**Carboxypeptidase (LOC100792645), Glycine max**

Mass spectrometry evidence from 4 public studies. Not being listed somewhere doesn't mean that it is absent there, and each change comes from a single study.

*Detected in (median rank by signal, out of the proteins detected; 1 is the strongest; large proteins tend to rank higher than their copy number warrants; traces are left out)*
leaf  rank 1200 of 7200 (1 study)
root  rank 1300 of 5500 (1 study)
alternative protein food  rank 1700 of 4300 (1 study)
seed  rank 2400 of 3500 (1 study)